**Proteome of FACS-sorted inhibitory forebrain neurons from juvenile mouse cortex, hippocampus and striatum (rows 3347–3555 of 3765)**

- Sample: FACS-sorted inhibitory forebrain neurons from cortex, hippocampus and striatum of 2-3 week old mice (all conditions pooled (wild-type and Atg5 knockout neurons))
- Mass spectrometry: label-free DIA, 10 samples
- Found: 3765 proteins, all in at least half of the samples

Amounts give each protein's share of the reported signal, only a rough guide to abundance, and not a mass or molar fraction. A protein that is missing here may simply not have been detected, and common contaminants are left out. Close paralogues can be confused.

| symbol | protein | amount (ppm) | seen in |
| --- | --- | --- | --- |
| Sec63 | Translocation protein SEC63 homolog | 5.8 | 9/10 |
| Tgfbrap1 | Transforming growth factor-beta receptor-associated protein 1 | 5.8 | 8/10 |
| Trmt10c | tRNA methyltransferase 10 homolog C | 5.8 | 6/10 |
| Colgalt1 | Procollagen galactosyltransferase 1 | 5.8 | 7/10 |
| Cwf19l2 | CWF19-like protein 2 | 5.8 | 8/10 |
| Rimoc1 | RAB7A-interacting MON1-CCZ1 complex subunit 1 | 5.7 | 7/10 |
| Ptk2b | Protein-tyrosine kinase 2-beta | 5.7 | 8/10 |
| Adgrg1 | Adhesion G-protein coupled receptor G1 | 5.7 | 7/10 |
| Use1 | Vesicle transport protein USE1 | 5.7 | 7/10 |
| Gins3 | DNA replication complex GINS protein PSF3 | 5.7 | 7/10 |
| Ythdc2 | 3'-5' RNA helicase YTHDC2 | 5.7 | 9/10 |
| Isca2 | Iron-sulfur cluster assembly 2 homolog, mitochondrial | 5.7 | 8/10 |
| Tmem163 | Transmembrane protein 163 | 5.7 | 7/10 |
| Mtnd4 | NADH-ubiquinone oxidoreductase chain 4 | 5.7 | 6/10 |
| Ascc3 | Activating signal cointegrator 1 complex subunit 3 | 5.7 | 7/10 |
| Bsn | Protein bassoon | 5.7 | 7/10 |
| Ssu72 | RNA polymerase II subunit A C-terminal domain phosphatase SSU72 | 5.6 | 7/10 |
| Rfx1 | MHC class II regulatory factor RFX1 | 5.6 | 7/10 |
| Smcr8 | Guanine nucleotide exchange protein SMCR8 | 5.6 | 6/10 |
| Stxbp3 | Syntaxin-binding protein 3 | 5.6 | 6/10 |
| Mtmr6 | Phosphatidylinositol-3,5-bisphosphate 3-phosphatase MTMR6 | 5.6 | 7/10 |
| Pdcd11 | Protein RRP5 homolog | 5.6 | 9/10 |
| Gigyf2 | GRB10-interacting GYF protein 2 | 5.5 | 7/10 |
| Ranbp9 | Ran-binding protein 9 | 5.5 | 8/10 |
| Tanc2 | Protein TANC2 | 5.5 | 8/10 |
| Ppox | Protoporphyrinogen oxidase | 5.5 | 7/10 |
| Gpcpd1 | Glycerophosphocholine phosphodiesterase GPCPD1 | 5.5 | 7/10 |
| Chn1 | N-chimaerin | 5.5 | 8/10 |
| Rnf220 | E3 ubiquitin-protein ligase Rnf220 | 5.5 | 6/10 |
| Pex14 | Peroxisomal membrane protein PEX14 | 5.5 | 9/10 |
| Vps53 | Vacuolar protein sorting-associated protein 53 homolog | 5.4 | 7/10 |
| Cux1 | Homeobox protein cut-like 1 | 5.3 | 8/10 |
| Xpnpep3 | Xaa-Pro aminopeptidase 3 | 5.3 | 8/10 |
| Tmem245 | Transmembrane protein 245 | 5.3 | 9/10 |
| Atn1 | Atrophin-1 | 5.3 | 8/10 |
| Pde6d | Retinal rod rhodopsin-sensitive cGMP 3',5'-cyclic phosphodiesterase subunit delta | 5.3 | 7/10 |
| Cmip | C-Maf-inducing protein | 5.3 | 9/10 |
| Rabep2 | Rab GTPase-binding effector protein 2 | 5.3 | 8/10 |
| Asap2 | Arf-GAP with SH3 domain, ANK repeat and PH domain-containing protein 2 | 5.2 | 9/10 |
| Wdr54 | WD repeat-containing protein 54 | 5.2 | 8/10 |
| Wdr81 | WD repeat-containing protein 81 | 5.2 | 7/10 |
| Xpc | DNA repair protein complementing XP-C cells homolog | 5.2 | 5/10 |
| Dhodh | Dihydroorotate dehydrogenase (quinone), mitochondrial | 5.2 | 8/10 |
| Pik3c3 | Phosphatidylinositol 3-kinase catalytic subunit type 3 | 5.2 | 8/10 |
| Ptprc | Receptor-type tyrosine-protein phosphatase C | 5.2 | 7/10 |
| Flywch1 | FLYWCH-type zinc finger-containing protein 1 | 5.2 | 8/10 |
| Ptpra | Receptor-type tyrosine-protein phosphatase alpha | 5.2 | 7/10 |
| Iglon5 | IgLON family member 5 | 5.2 | 6/10 |
| Tecpr1 | Tectonin beta-propeller repeat-containing protein 1 | 5.2 | 8/10 |
| Wdr91 | WD repeat-containing protein 91 | 5.1 | 8/10 |
| Ppip5k2 | Inositol hexakisphosphate and diphosphoinositol-pentakisphosphate kinase 2 | 5.1 | 7/10 |
| Brix1 | Ribosome biogenesis protein BRX1 homolog | 5.1 | 8/10 |
| Cdh13 | Cadherin-13 | 5.1 | 8/10 |
| Parp12 | Protein mono-ADP-ribosyltransferase PARP12 | 5 | 6/10 |
| Nes | Nestin | 5 | 9/10 |
| Elmod2 | ELMO domain-containing protein 2 | 5 | 8/10 |
| Fbxo2 | F-box only protein 2 | 5 | 9/10 |
| Tacc1 | Transforming acidic coiled-coil-containing protein 1 | 5 | 8/10 |
| Dhx8 | ATP-dependent RNA helicase DHX8 | 5 | 9/10 |
| Tomm40l | Mitochondrial import receptor subunit TOM40B | 5 | 7/10 |
| Cxadr | Coxsackievirus and adenovirus receptor homolog | 5 | 6/10 |
| Zfyve19 | Abscission/NoCut checkpoint regulator | 4.9 | 7/10 |
| Mrpl39 | Large ribosomal subunit protein mL39 | 4.9 | 8/10 |
| Trip13 | Pachytene checkpoint protein 2 homolog | 4.9 | 7/10 |
| Leng1 | Leukocyte receptor cluster member 1 homolog | 4.9 | 8/10 |
| Araf | Serine/threonine-protein kinase A-Raf | 4.9 | 8/10 |
| Rai1 | Retinoic acid-induced protein 1 | 4.9 | 8/10 |
| Ddx52 | Probable ATP-dependent RNA helicase DDX52 | 4.9 | 8/10 |
| Vps8 | Vacuolar protein sorting-associated protein 8 homolog | 4.9 | 8/10 |
| Fam3a | Protein FAM3A | 4.9 | 6/10 |
| Gtf2e1 | General transcription factor IIE subunit 1 | 4.8 | 8/10 |
| Ppil3 | Peptidyl-prolyl cis-trans isomerase-like 3 | 4.8 | 6/10 |
| Znf316 | Zinc finger protein 316 | 4.8 | 8/10 |
| Unc119b | Protein unc-119 homolog B | 4.8 | 9/10 |
| Cand2 | Cullin-associated NEDD8-dissociated protein 2 | 4.8 | 8/10 |
| Arhgap5 | Rho GTPase-activating protein 5 | 4.8 | 7/10 |
| Nol11 | Nucleolar protein 11 | 4.8 | 9/10 |
| Ccz1 | Vacuolar fusion protein CCZ1 homolog | 4.8 | 6/10 |
| Mrpl46 | Large ribosomal subunit protein mL46 | 4.8 | 7/10 |
| Pdcd6 | Programmed cell death protein 6 | 4.8 | 5/10 |
| Fyb1 | FYN-binding protein 1 | 4.8 | 7/10 |
| Rassf2 | Ras association domain-containing protein 2 | 4.7 | 7/10 |
| Dmwd | Dystrophia myotonica WD repeat-containing protein | 4.7 | 8/10 |
| Htra2 | Serine protease HTRA2, mitochondrial | 4.7 | 8/10 |
| Nck2 | Cytoplasmic protein NCK2 | 4.7 | 7/10 |
| Ripk1 | Receptor-interacting serine/threonine-protein kinase 1 | 4.7 | 6/10 |
| Sowahc | Ankyrin repeat domain-containing protein SOWAHC | 4.7 | 7/10 |
| Txlng | Gamma-taxilin | 4.7 | 8/10 |
| Snap47 | Synaptosomal-associated protein 47 | 4.7 | 7/10 |
| Ralbp1 | RalA-binding protein 1 | 4.7 | 9/10 |
| Bicd2 | Protein bicaudal D homolog 2 | 4.7 | 8/10 |
| Znf281 | Zinc finger protein 281 | 4.6 | 8/10 |
| Flnb | Filamin-B | 4.6 | 7/10 |
| Cc2d1a | Coiled-coil and C2 domain-containing protein 1A | 4.6 | 9/10 |
| Serpine2 | Glia-derived nexin | 4.6 | 7/10 |
| Mms19 | MMS19 nucleotide excision repair protein homolog | 4.6 | 9/10 |
| Rexo4 | RNA exonuclease 4 | 4.6 | 8/10 |
| Tgm2 | Protein-glutamine gamma-glutamyltransferase 2 | 4.5 | 7/10 |
| Rgs8 | Regulator of G-protein signaling 8 | 4.5 | 6/10 |
| Med20 | Mediator of RNA polymerase II transcription subunit 20 | 4.5 | 6/10 |
| Ccdc127 | Coiled-coil domain-containing protein 127 | 4.5 | 9/10 |
| Rrm2 | Ribonucleoside-diphosphate reductase subunit M2 | 4.5 | 5/10 |
| Tmcc2 | Transmembrane and coiled-coil domains protein 2 | 4.5 | 8/10 |
| Cdk14 | Cyclin-dependent kinase 14 | 4.4 | 7/10 |
| Dcaf7 | DDB1- and CUL4-associated factor 7 | 4.4 | 6/10 |
| Grcc10 | Protein C10 | 4.4 | 7/10 |
| Ubash3b | Ubiquitin-associated and SH3 domain-containing protein B | 4.4 | 8/10 |
| Sts | Steryl-sulfatase | 4.4 | 7/10 |
| Cbx2 | Chromobox protein homolog 2 | 4.4 | 7/10 |
| Trim36 | E3 ubiquitin-protein ligase Trim36 | 4.4 | 8/10 |
| Tut4 | Terminal uridylyltransferase 4 | 4.4 | 8/10 |
| Sorl1 | Sortilin-related receptor | 4.4 | 7/10 |
| Lysmd1 | LysM and putative peptidoglycan-binding domain-containing protein 1 | 4.4 | 6/10 |
| Abcd2 | ATP-binding cassette sub-family D member 2 | 4.4 | 8/10 |
| Smg7 | Nonsense-mediated mRNA decay factor SMG7 | 4.3 | 8/10 |
| Dlg2 | Disks large homolog 2 | 4.3 | 7/10 |
| Trmt6 | tRNA (adenine(58)-N(1))-methyltransferase non-catalytic subunit TRM6 | 4.3 | 9/10 |
| Ring1 | E3 ubiquitin-protein ligase RING1 | 4.3 | 7/10 |
| Tra2b | Transformer-2 protein homolog beta | 4.3 | 7/10 |
| Gramd4 | GRAM domain-containing protein 4 | 4.2 | 8/10 |
| Trim13 | E3 ubiquitin-protein ligase TRIM13 | 4.2 | 8/10 |
| Prrt2 | Proline-rich transmembrane protein 2 | 4.2 | 5/10 |
| Wdr89 | WD repeat-containing protein 89 | 4.2 | 7/10 |
| Armc8 | Armadillo repeat-containing protein 8 | 4.2 | 6/10 |
| Dnajb4 | DnaJ homolog subfamily B member 4 | 4.2 | 8/10 |
| Washc5 | WASH complex subunit 5 | 4.2 | 7/10 |
| Tmem63a | Mechanosensitive cation channel TMEM63A | 4.2 | 6/10 |
| Vps50 | Syndetin | 4.2 | 7/10 |
| Tnks1bp1 | 182 kDa tankyrase-1-binding protein | 4.2 | 9/10 |
| Diras1 | GTP-binding protein Di-Ras1 | 4.2 | 9/10 |
| Lclat1 | Lysocardiolipin acyltransferase 1 | 4.2 | 8/10 |
| Armcx2 | Armadillo repeat-containing X-linked protein 2 | 4.1 | 8/10 |
| Odf2 | Outer dense fiber protein 2 | 4.1 | 8/10 |
| Capg | Macrophage-capping protein | 4.1 | 8/10 |
| Stxbp2 | Syntaxin-binding protein 2 | 4.1 | 7/10 |
| Birc2 | Baculoviral IAP repeat-containing protein 2 | 4.1 | 8/10 |
| Vrk3 | Serine/threonine-protein kinase VRK3 | 4.1 | 8/10 |
| Taok1 | Serine/threonine-protein kinase TAO1 | 4.1 | 9/10 |
| Ndufs6 | NADH dehydrogenase [ubiquinone] iron-sulfur protein 6, mitochondrial | 4.1 | 7/10 |
| Lrba | Lipopolysaccharide-responsive and beige-like anchor protein | 4.1 | 6/10 |
| Chst2 | Carbohydrate sulfotransferase 2 | 4.1 | 6/10 |
| Tbk1 | Serine/threonine-protein kinase TBK1 | 4 | 7/10 |
| Cnot7 | CCR4-NOT transcription complex subunit 7 | 4 | 7/10 |
| Egln1 | Egl nine homolog 1 | 4 | 8/10 |
| Mob4 | MOB-like protein phocein | 4 | 6/10 |
| Eef2k | Eukaryotic elongation factor 2 kinase | 4 | 7/10 |
| Mast1 | Microtubule-associated serine/threonine-protein kinase 1 | 4 | 8/10 |
| Poc5 | Centrosomal protein POC5 | 4 | 5/10 |
| Nsd1 | Histone-lysine N-methyltransferase, H3 lysine-36 specific | 3.9 | 8/10 |
| Vps41 | Vacuolar protein sorting-associated protein 41 homolog | 3.9 | 7/10 |
| Afg2a | ATPase family gene 2 protein homolog A | 3.9 | 7/10 |
| Mrpl49 | Large ribosomal subunit protein mL49 | 3.9 | 7/10 |
| Dock8 | Dedicator of cytokinesis protein 8 | 3.9 | 6/10 |
| Hid1 | Protein HID1 | 3.9 | 6/10 |
| Slc2a1 | Solute carrier family 2, facilitated glucose transporter member 1 | 3.8 | 6/10 |
| Tnrc6c | Trinucleotide repeat-containing gene 6C protein | 3.8 | 6/10 |
| Inf2 | Inverted formin-2 | 3.8 | 7/10 |
| Utp15 | U3 small nucleolar RNA-associated protein 15 homolog | 3.8 | 6/10 |
| Mertk | Tyrosine-protein kinase Mer | 3.8 | 6/10 |
| Eya3 | Protein phosphatase EYA3 | 3.8 | 8/10 |
| Chm | Rab proteins geranylgeranyltransferase component A 1 | 3.8 | 9/10 |
| Camsap3 | Calmodulin-regulated spectrin-associated protein 3 | 3.8 | 7/10 |
| Arhgap30 | Rho GTPase-activating protein 30 | 3.8 | 5/10 |
| Znf622 | Cytoplasmic 60S subunit biogenesis factor ZNF622 | 3.8 | 7/10 |
| Btk | Tyrosine-protein kinase BTK | 3.8 | 7/10 |
| Ncs1 | Neuronal calcium sensor 1 | 3.8 | 6/10 |
| Kdm6a | Lysine-specific demethylase 6A | 3.8 | 6/10 |
| Kif11 | Kinesin-like protein KIF11 | 3.8 | 7/10 |
| Camk2g | Calcium/calmodulin-dependent protein kinase type II subunit gamma | 3.7 | 5/10 |
| Parva | Alpha-parvin | 3.7 | 8/10 |
| Arih2 | E3 ubiquitin-protein ligase ARIH2 | 3.7 | 8/10 |
| Ddx55 | ATP-dependent RNA helicase DDX55 | 3.7 | 8/10 |
| Ganc | Neutral alpha-glucosidase C | 3.7 | 7/10 |
| Vps26c | Vacuolar protein sorting-associated protein 26C | 3.7 | 6/10 |
| Dhrs7b | Dehydrogenase/reductase SDR family member 7B | 3.7 | 7/10 |
| Trappc11 | Trafficking protein particle complex subunit 11 | 3.6 | 7/10 |
| Hccs | Holocytochrome c-type synthase | 3.6 | 8/10 |
| Tsc2 | Tuberin | 3.6 | 8/10 |
| Nfasc | Neurofascin | 3.6 | 6/10 |
| Atp6v0a2 | V-type proton ATPase 116 kDa subunit a 2 | 3.6 | 6/10 |
| Bicra | BRD4-interacting chromatin-remodeling complex-associated protein | 3.6 | 7/10 |
| Cep57 | Centrosomal protein of 57 kDa | 3.5 | 7/10 |
| Elp5 | Elongator complex protein 5 | 3.5 | 5/10 |
| Bcl9l | B-cell CLL/lymphoma 9-like protein | 3.5 | 8/10 |
| Dhcr7 | 7-dehydrocholesterol reductase | 3.5 | 6/10 |
| Esyt2 | Extended synaptotagmin-2 | 3.5 | 8/10 |
| Rint1 | RAD50-interacting protein 1 | 3.5 | 6/10 |
| Wars2 | Tryptophan--tRNA ligase, mitochondrial | 3.5 | 7/10 |
| Mmab | Corrinoid adenosyltransferase MMAB | 3.5 | 8/10 |
| Spart | Spartin | 3.5 | 7/10 |
| Inppl1 | Phosphatidylinositol 3,4,5-trisphosphate 5-phosphatase 2 | 3.5 | 7/10 |
| Banp | Protein BANP | 3.4 | 8/10 |
| Epc1 | Enhancer of polycomb homolog 1 | 3.4 | 5/10 |
| Pold2 | DNA polymerase delta subunit 2 | 3.4 | 7/10 |
| Diaph1 | Protein diaphanous homolog 1 | 3.4 | 5/10 |
| Mfn2 | Mitofusin-2 | 3.4 | 8/10 |
| Trmu | Mitochondrial tRNA-specific 2-thiouridylase 1 | 3.4 | 7/10 |
| Cd2ap | CD2-associated protein | 3.3 | 7/10 |
| Mapkapk2 | MAP kinase-activated protein kinase 2 | 3.3 | 6/10 |
| Scyl1 | N-terminal kinase-like protein | 3.3 | 8/10 |
| Pik3ca | Phosphatidylinositol 4,5-bisphosphate 3-kinase catalytic subunit alpha isoform | 3.3 | 7/10 |
| Stmn3 | Stathmin-3 | 3.3 | 8/10 |
| C9orf72 | Guanine nucleotide exchange factor C9orf72 homolog | 3.3 | 6/10 |
| Aldh16a1 | Aldehyde dehydrogenase family 16 member A1 | 3.2 | 6/10 |
| Esf1 | ESF1 homolog | 3.2 | 6/10 |
| Stk10 | Serine/threonine-protein kinase 10 | 3.2 | 6/10 |
| Lyplal1 | Lysophospholipase-like protein 1 | 3.2 | 6/10 |
| Jund | Transcription factor JunD | 3.2 | 7/10 |
| Tax1bp1 | Tax1-binding protein 1 homolog | 3.2 | 8/10 |